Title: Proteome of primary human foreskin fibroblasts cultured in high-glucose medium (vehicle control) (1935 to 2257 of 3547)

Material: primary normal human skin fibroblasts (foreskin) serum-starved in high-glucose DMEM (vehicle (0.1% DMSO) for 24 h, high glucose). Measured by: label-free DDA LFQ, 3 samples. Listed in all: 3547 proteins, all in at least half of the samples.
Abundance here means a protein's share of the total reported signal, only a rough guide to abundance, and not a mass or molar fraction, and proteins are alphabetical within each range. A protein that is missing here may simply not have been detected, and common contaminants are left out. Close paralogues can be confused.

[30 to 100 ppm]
ABCF3
ABHD10
ACACA
ACP2
ADAM10
ADPGK
AFG3L2
AGO2
AKT1
ALAD
ALDH6A1
ALG1
ANO6
AP3S1
APOBEC3C
APOL2
APPL1
ARL2
ARMCX3
ARMT1
ARSA
ARSB
ATP6V1E1
BAG6
BID
BLMH
BMS1
BTF3L4
CACNA2D1
CBFB
CCDC124
CCDC6
CD276
CEP170
CHMP1A
CHP1
CMBL
CNOT9
CNPY4
COL14A1
COMMD3
COPG2
CPQ
CSK
CSTF2
CZIB
DAG1
DDRGK1
DERA
DHCR24
DHRS7
DIS3
DNAJB4
DNAJC10
DNAJC7
DNAJC9
DNPH1
DOCK10
DOCK5
DRG2
EFL1
EIF2B5
EPS8L2
EXOC5
FAM3C
FERMT3
FHIP2A
FHL3
FNDC3B
GAPVD1
GOLGB1
HDAC1
HEATR1
HIBCH
HINT2
HLA-B
HMOX1
HMOX2
HNRNPLL
HOOK3
HSPB7
IAH1
IER3IP1
ISLR
IST1
ITGA1
JPT2
KDSR
KYAT3
LAMTOR1
LNPEP
LRRFIP2
LSM8
LUC7L3
LYPLA2
MAP2K1
MAPK14
MEMO1
MON2
MRPL44
MRPS22
MRPS27
MRPS31
MRTO4
MSH6
MTX2
MYO1E
MYO5A
NAGLU
NAT10
NAXE
NDUFB4
NDUFV2
NHERF2
NIPSNAP1
NIPSNAP3A
NOLC1
NOTCH2
NR3C1
NUMBL
NUP214
PACS1
PEF1
PES1
PEX14
PLCD1
POLDIP3
POLR1C
PPCS
PPID
PPIL1
PPL
PPT1
PRPF31
PRPF4
PSPH
PTPRS
PTRH2
QDPR
RAB35
RABEP2
RAE1
RAP1A
RCC2
RFC2
RNPS1
RPS27L
RSL1D1
RTCA
SAP18
SDCBP
SDHC
SEC62
SF3A2
SF3B6
SH3GLB2
SH3KBP1
SHC1
SLC44A1
SLC7A5
SMCHD1
SNAP23
SNW1
SOAT1
SON
SP100
SPC24
SRC
STAMBP
STX4
SUMO1
TAF15
TBC1D15
TBC1D5
TBCC
TBL1XR1
TCOF1
TFPI
THUMPD1
TKFC
TMCO1
TMEM165
TMX4
TNPO3
TOLLIP
TOMM22
TPMT
TTN
TYMP
UBE3C
UBTF
UBXN4
UCHL5
UQCRB
USP15
VKORC1L1
VPS45
WDR77
WDR82
WFS1
ZNF326
ZW10

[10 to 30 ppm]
AAK1
ACTR10
ADPRS
AFAP1
AGL
AGPAT1
AIDA
ALDH16A1
ARFGAP1
ASL
ATP5F1EP2/ATP5F1E
BCAS2
BCCIP
BDH2
BRK1
BROX
CAMK1
CCDC50
CDC42EP1
CHTOP
CISD2
CIT
CLIP2
CLPX
CNRIP1
COPZ2
CSTF1
DDX3Y
DERL1
DNASE2
DNMBP
EBP
ECM1
EIF2B3
ELMO2
EXOC8
FIBP
FKBP15
FNDC3A
GAR1
GNAQ
GOLIM4
GYS1
HABP2
HAGH
IDI1
IGFBP7
IWS1
KIFBP
LANCL2
MAP7D1
MARCHF5
ME2
MRGPRF
MRI1
MRPL37
MRPS7
NAA25
NDUFA11
NDUFA6
NDUFAF2
NDUFC2/NDUFC2-KCTD14
NHLRC2
NIT1
NTMT1
NUDT4/NUDT11/NUDT10
NUP153
OGA
OSBPL3
PDE12
PGAM5
PGP
PIGT
PIP4K2A
PKN2
PLBD2
POLR2A
PON2
PPIH
PPIL3
PPM1F
PPP1R2/PPP1R2B
PPP4C
PRKD1
PTRHD1
PURB
PVR
PYM1
QNG1
RABGAP1
RMDN3
RP2
RPS27A/UBB/UBC
RRAGC/RRAGD
SAMD9
SEH1L
SH3PXD2B
SLC12A2
SLC30A7
SLC35B2
SMAD3/SMAD2
SMPD1
SNRPB2
STIM1
STK39
STRN3
SYPL1
TMED5
TMEM87A
TOM1L2
TOR1AIP2
TTC1
TTC39C
UBE2O
UBQLN2
UPF2
UQCRH
UQCRQ
WDR26
WLS
YTHDF2